== TRMO – tRNA (adenine(37)-N6)-methyltransferase, Homo sapiens ==

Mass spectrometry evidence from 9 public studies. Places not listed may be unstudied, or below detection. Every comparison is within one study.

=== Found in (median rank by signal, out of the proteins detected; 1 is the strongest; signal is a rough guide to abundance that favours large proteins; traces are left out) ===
* iPSC-derived cardiomyocytes  #3000 of 6000 (1 study)
* HCT116 cells  #5600 of 11000 (1 study)
* HEK293 cells  #5100 of 8700 (1 study)
* A549 cells  #5300 of 7900 (1 study)

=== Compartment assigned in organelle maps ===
* cytosol  NCI-H727 cells

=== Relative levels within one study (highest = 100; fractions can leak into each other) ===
* HCC1937 cells 100, SK-BR-3 cells 94, LCC2 cells 85, HCC1954 cells 74, down to HCC1569 cells 52
* MN-60 cells 100, TALL-104 cells 76, CCRF-CEM cells 74, SEM cells 73, down to NALL-1 cells 36

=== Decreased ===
* E14 (1 µM, 18 h) vs DMSO [human MM.1S multiple myeloma cells]: 1.5-fold (n=4)
* hypoxia vs normoxia, both at pH 6.4 [human SW1222 colorectal cancer cells]: 2.5-fold (n=3)
* acidic pH 6.4 vs pH 7.4, both in hypoxia [human SW1222 colorectal cancer cells]: 2.3-fold (n=3)